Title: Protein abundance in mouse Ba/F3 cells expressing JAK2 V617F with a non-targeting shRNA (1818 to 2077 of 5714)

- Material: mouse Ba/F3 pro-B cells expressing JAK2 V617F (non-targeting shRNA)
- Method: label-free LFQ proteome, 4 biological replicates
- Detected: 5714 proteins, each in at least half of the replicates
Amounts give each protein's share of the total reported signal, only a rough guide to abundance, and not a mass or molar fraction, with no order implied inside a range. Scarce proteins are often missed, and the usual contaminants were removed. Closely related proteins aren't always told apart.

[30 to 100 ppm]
- Aatf – Protein AATF
- Add1 – Alpha-adducin
- Adpgk – ADP-dependent glucokinase
- Adprh – ADP-ribosylhydrolase ARH1
- Anapc5 – Anaphase-promoting complex subunit 5
- Apbb1ip – Amyloid beta A4 precursor protein-binding family B member 1-interacting protein
- Apmap – Adipocyte plasma membrane-associated protein
- Arhgap45 – Rho GTPase-activating protein 45
- Arpc5l – Actin-related protein 2/3 complex subunit 5-like protein
- Asl – Argininosuccinate lyase
- Atad2 – ATPase family AAA domain-containing protein 2
- Atp5f1e – ATP synthase F(1) complex subunit epsilon, mitochondrial
- Atp6v0d1 – V-type proton ATPase subunit d 1
- Aup1 – Lipid droplet-regulating VLDL assembly factor AUP1
- Aurkb – Aurora kinase B
- Bcap29 – B-cell receptor-associated protein 29
- Bpnt1 – 3'(2'),5'-bisphosphate nucleotidase 1
- Brd2 – Bromodomain-containing protein 2
- Brox – BRO1 domain-containing protein BROX
- Capns1 – Calpain small subunit 1
- Carm1 – Histone-arginine methyltransferase CARM1
- Casp1 – Caspase-1
- Casp2 – Caspase-2
- Cbx1 – Chromobox protein homolog 1
- Ccdc25 – Coiled-coil domain-containing protein 25
- Ccdc86 – Coiled-coil domain-containing protein 86
- Ccdc93 – Coiled-coil domain-containing protein 93
- Ccnt1 – Cyclin-T1
- Cd2ap – CD2-associated protein
- Cd47 – Leukocyte surface antigen CD47
- Cdca8 – Borealin
- Chd8 – Chromodomain-helicase-DNA-binding protein 8
- Cisd1 – CDGSH iron-sulfur domain-containing protein 1
- Clns1a – Methylosome subunit pICln
- Cmtr1 – Cap-specific mRNA (nucleoside-2'-O-)-methyltransferase 1
- Colgalt1 – Procollagen galactosyltransferase 1
- Commd9 – COMM domain-containing protein 9
- Copg2 – Coatomer subunit gamma-2
- Cops7a – COP9 signalosome complex subunit 7a
- Csnk1a1 – Casein kinase I isoform alpha
- Dad1 – Dolichyl-diphosphooligosaccharide--protein glycosyltransferase subunit DAD1
- Ddx52 – Probable ATP-dependent RNA helicase DDX52
- Ddx54 – ATP-dependent RNA helicase DDX54
- Dhodh – Dihydroorotate dehydrogenase (quinone), mitochondrial
- Dimt1 – Dimethyladenosine transferase
- Dnajc11 – DnaJ homolog subfamily C member 11
- Dnmt3a – DNA (cytosine-5)-methyltransferase 3A
- Dohh – Deoxyhypusine hydroxylase
- Drg2 – Developmentally-regulated GTP-binding protein 2
- Eif2b1 – Translation initiation factor eIF2B subunit alpha
- Eif2b4 – Translation initiation factor eIF2B subunit delta
- Elp2 – Elongator complex protein 2
- Emd – Emerin
- Eml2 – Echinoderm microtubule-associated protein-like 2
- Enah – Protein enabled homolog
- Eno3 – Beta-enolase
- Eri1 – 3'-5' exoribonuclease 1
- Etfdh – Electron transfer flavoprotein-ubiquinone oxidoreductase, mitochondrial
- Ethe1 – Persulfide dioxygenase ETHE1, mitochondrial
- Exosc6 – Exosome complex component MTR3
- Fam114a2 – Protein FAM114A2
- Fam136a – Protein FAM136A
- Fdx1 – Adrenodoxin, mitochondrial
- Fdxr – NADPH:adrenodoxin oxidoreductase, mitochondrial
- Frg1 – Protein FRG1
- FRRS1 – Ferric-chelate reductase 1
- Fxn – Frataxin, mitochondrial
- Gabarapl2 – Gamma-aminobutyric acid receptor-associated protein-like 2
- Gabpa – GA-binding protein alpha chain
- Glrx5 – Glutaredoxin-related protein 5, mitochondrial
- Glyr1 – Cytokine-like nuclear factor N-PAC
- Gng12 – Guanine nucleotide-binding protein G(I)/G(S)/G(O) subunit gamma-12
- Gnl3l – Guanine nucleotide-binding protein-like 3-like protein
- Gpt2 – Alanine aminotransferase 2
- Gpx4 – Phospholipid hydroperoxide glutathione peroxidase GPX4
- Gsdmd – Gasdermin-D
- Hccs – Holocytochrome c-type synthase
- Heatr5b – HEAT repeat-containing protein 5B
- Hgs – Hepatocyte growth factor-regulated tyrosine kinase substrate
- Hibadh – 3-hydroxyisobutyrate dehydrogenase, mitochondrial
- Hint2 – Adenosine 5'-monophosphoramidase HINT2
- Hmmr – Hyaluronan mediated motility receptor
- Hnrnph2 – Heterogeneous nuclear ribonucleoprotein H2
- Htra2 – Serine protease HTRA2, mitochondrial
- Ifitm2 – Interferon-induced transmembrane protein 2
- Itgal – Integrin alpha-L
- Kcnab2 – Voltage-gated potassium channel subunit beta-2
- Kif2c – Kinesin-like protein KIF2C
- Lamtor5 – Ragulator complex protein LAMTOR5
- Lancl1 – Glutathione S-transferase LANCL1
- Lcp2 – Lymphocyte cytosolic protein 2
- Letm1 – Mitochondrial proton/calcium exchanger protein
- Lims1 – LIM and senescent cell antigen-like-containing domain protein 1
- Lrch3 – DISP complex protein LRCH3
- Lsm14a – Protein LSM14 homolog A
- Lsm6 – U6 snRNA-associated Sm-like protein LSm6
- Lss – Lanosterol synthase
- Luc7l – Putative RNA-binding protein Luc7-like 1
- Ly6e – Lymphocyte antigen 6E
- Man2a1 – Alpha-mannosidase 2
- Man2b1 – Lysosomal alpha-mannosidase
- Map4 – Microtubule-associated protein 4
- Mapkapk2 – MAP kinase-activated protein kinase 2
- Mavs – Mitochondrial antiviral-signaling protein
- Mbd3 – Methyl-CpG-binding domain protein 3
- Mdc1 – Mediator of DNA damage checkpoint protein 1
- Mesd – LRP chaperone MESD
- Mettl13 – eEF1A lysine and N-terminal methyltransferase
- Mfap1 – Microfibrillar-associated protein 1
- Mix23 – Protein MIX23
- Mocs3 – Adenylyltransferase and sulfurtransferase MOCS3
- Mrpl3 – Large ribosomal subunit protein uL3m
- Mrps34 – Small ribosomal subunit protein mS34
- Mrps6 – Small ribosomal subunit protein bS6m
- Mrps7 – Small ribosomal subunit protein uS7m
- Mrps9 – Small ribosomal subunit protein uS9m
- Msto1 – Protein misato homolog 1
- Mtco1 – Cytochrome c oxidase subunit 1
- Myo9b – Unconventional myosin-IXb
- Ncapd3 – Condensin-2 complex subunit D3
- Ncdn – Neurochondrin
- Ncoa5 – Nuclear receptor coactivator 5
- Ncstn – Nicastrin
- Ndufa13 – NADH dehydrogenase [ubiquinone] 1 alpha subcomplex subunit 13
- Ndufa5 – NADH dehydrogenase [ubiquinone] 1 alpha subcomplex subunit 5
- Ndufb10 – NADH dehydrogenase [ubiquinone] 1 beta subcomplex subunit 10
- Ndufs6 – NADH dehydrogenase [ubiquinone] iron-sulfur protein 6, mitochondrial
- Nedd4l – E3 ubiquitin-protein ligase NEDD4-like
- Nek9 – Serine/threonine-protein kinase Nek9
- Nhlrc2 – NHL repeat-containing protein 2
- Nip7 – 60S ribosome subunit biogenesis protein NIP7 homolog
- Nit2 – Omega-amidase NIT2
- Nmral1 – NmrA-like family domain-containing protein 1
- Noc3l – Nucleolar complex protein 3 homolog
- Nop53 – Ribosome biogenesis protein NOP53
- Nqo2 – Ribosyldihydronicotinamide dehydrogenase [quinone]
- Nub1 – NEDD8 ultimate buster 1
- Nucks1 – Nuclear ubiquitous casein and cyclin-dependent kinase substrate 1
- Nudt2 – Bis(5'-nucleosyl)-tetraphosphatase [asymmetrical]
- Nufip2 – FMR1-interacting protein NUFIP2
- Nup58 – Nucleoporin p58/p45
- Nup88 – Nuclear pore complex protein Nup88
- Nvl – Nuclear valosin-containing protein-like
- P4ha1 – Prolyl 4-hydroxylase subunit alpha-1
- Pak1ip1 – p21-activated protein kinase-interacting protein 1
- Pals2 – Protein PALS2
- Papola – Poly(A) polymerase alpha
- Pcyt1a – Choline-phosphate cytidylyltransferase A
- Pdcd10 – Programmed cell death protein 10
- Pdcl3 – Phosducin-like protein 3
- Pecam1 – Platelet endothelial cell adhesion molecule
- Pi4ka – Phosphatidylinositol 4-kinase alpha
- Picalm – Phosphatidylinositol-binding clathrin assembly protein
- Pik3cd – Phosphatidylinositol 4,5-bisphosphate 3-kinase catalytic subunit delta isoform
- Pik3r1 – Phosphatidylinositol 3-kinase regulatory subunit alpha
- Pip4k2b – Phosphatidylinositol 5-phosphate 4-kinase type-2 beta
- Pkn1 – Serine/threonine-protein kinase N1
- Pno1 – RNA-binding protein PNO1
- Poldip3 – Polymerase delta-interacting protein 3
- Polr1c – DNA-directed RNA polymerases I and III subunit RPAC1
- Polr2c – DNA-directed RNA polymerase II subunit RPB3
- Ppih – Peptidyl-prolyl cis-trans isomerase H
- Ppme1 – Protein phosphatase methylesterase 1
- Ppp1r10 – Serine/threonine-protein phosphatase 1 regulatory subunit 10
- Ppp1r14b – Protein phosphatase 1 regulatory subunit 14B
- Ppp2r5d – Serine/threonine-protein phosphatase 2A 56 kDa regulatory subunit
- Ppp3r1 – Calcineurin subunit B type 1
- Ppp5c – Serine/threonine-protein phosphatase 5
- Ppwd1 – Peptidylprolyl isomerase domain and WD repeat-containing protein 1
- Prkra – Interferon-inducible double-stranded RNA-dependent protein kinase activator A
- Prmt3 – Protein arginine N-methyltransferase 3
- Psmd9 – 26S proteasome non-ATPase regulatory subunit 9
- Psmg1 – Proteasome assembly chaperone 1
- Ptges2 – Prostaglandin E synthase 2
- Ptpn12 – Tyrosine-protein phosphatase non-receptor type 12
- Pum1 – Pumilio homolog 1
- Purb – Transcriptional regulator protein Pur-beta
- Rab21 – Ras-related protein Rab-21
- Rab8b – Ras-related protein Rab-8B
- Rad21 – Double-strand-break repair protein rad21 homolog
- Ralb – Ras-related protein Ral-B
- Rbm26 – RNA-binding protein 26
- Rbm27 – RNA-binding protein 27
- Rbm34 – RNA-binding protein 34
- Rbm6 – RNA binding motif protein 6
- Rcor1 – REST corepressor 1
- Rela – Transcription factor p65
- Rexo2 – Oligoribonuclease, mitochondrial
- Rigi – Antiviral innate immune response receptor RIG-I
- Rnf20 – E3 ubiquitin-protein ligase BRE1A
- Rnps1 – RNA-binding protein with serine-rich domain 1
- Rpa3 – Replication protein A 14 kDa subunit
- Rpf2 – Ribosome production factor 2 homolog
- Rpia – Ribose-5-phosphate isomerase
- Rrp15 – RRP15-like protein
- RtcA – RNA 3'-terminal phosphate cyclase
- S100a1 – Protein S100-A1
- Scamp3 – Secretory carrier-associated membrane protein 3
- Scd2 – Stearoyl-CoA desaturase 2
- Septin8 – Septin-8
- Sf3a2 – Splicing factor 3A subunit 2
- Sf3b4 – Splicing factor 3B subunit 4
- Sfr1 – Swi5-dependent recombination DNA repair protein 1 homolog
- Sh3glb1 – Endophilin-B1
- Sh3glb2 – Endophilin-B2
- Slc25a13 – Electrogenic aspartate/glutamate antiporter SLC25A13, mitochondrial
- Slc38a2 – Sodium-coupled neutral amino acid symporter 2
- Smndc1 – Survival of motor neuron-related-splicing factor 30
- Smpd4 – Sphingomyelin phosphodiesterase 4
- Sms – Spermine synthase
- Smyd5 – Protein-lysine N-trimethyltransferase SMYD5
- Snrpc – U1 small nuclear ribonucleoprotein C
- Snrpe – Small nuclear ribonucleoprotein E
- Spag9 – C-Jun-amino-terminal kinase-interacting protein 4
- Spen – Msx2-interacting protein
- Srp14 – Signal recognition particle 14 kDa protein
- Stk4 – Serine/threonine-protein kinase 4
- Strbp – Spermatid perinuclear RNA-binding protein
- Surf6 – Surfeit locus protein 6
- Swap70 – Switch-associated protein 70
- Syk – Tyrosine-protein kinase SYK
- Tap1 – Antigen peptide transporter 1
- Tarbp1 – tRNA (guanosine(18)-2'-O)-methyltransferase TARBP1
- Tbcb – Tubulin-folding cofactor B
- Thoc1 – THO complex subunit 1
- Tmco1 – Calcium load-activated calcium channel
- Tmed2 – Transmembrane emp24 domain-containing protein 2
- Tmx2 – Thioredoxin-related transmembrane protein 2
- Tomm40 – Mitochondrial import receptor subunit TOM40 homolog
- Topbp1 – DNA topoisomerase 2-binding protein 1
- Tor1aip1 – Torsin-1A-interacting protein 1
- Tp53bp1 – TP53-binding protein 1
- Trim25 – E3 ubiquitin/ISG15 ligase TRIM25
- Trip13 – Pachytene checkpoint protein 2 homolog
- Tsfm – Elongation factor Ts, mitochondrial
- Twf1 – Twinfilin-1
- Txn2 – Thioredoxin, mitochondrial
- Txndc12 – Thioredoxin domain-containing protein 12
- Txndc17 – Thioredoxin domain-containing protein 17
- Txndc9 – Thioredoxin domain-containing protein 9
- Ube2z – Ubiquitin-conjugating enzyme E2 Z
- Ube4a – Ubiquitin conjugation factor E4 A
- Ubl4a – Ubiquitin-like protein 4A
- Ufd1 – Ubiquitin recognition factor in ER-associated degradation protein 1
- Urb1 – Nucleolar pre-ribosomal-associated protein 1
- Usp47 – Ubiquitin carboxyl-terminal hydrolase 47
- Utp6 – U3 small nucleolar RNA-associated protein 6 homolog
- Vps36 – Vacuolar protein-sorting-associated protein 36
- Wapl – Wings apart-like protein homolog
- Wdr46 – WD repeat-containing protein 46
- Wdr77 – Methylosome protein WDR77
- Wipf1 – WAS/WASL-interacting protein family member 1
- Wiz – Protein Wiz
- Xpo4 – Exportin-4
- Xpo7 – Exportin-7
- Yme1l1 – ATP-dependent zinc metalloprotease YME1L1
- Yy1 – Transcriptional repressor protein YY1
- Znf326 – DBIRD complex subunit ZNF326
- Znf622 – Cytoplasmic 60S subunit biogenesis factor ZNF622
- Zzef1 – Zinc finger ZZ-type and EF-hand domain-containing protein 1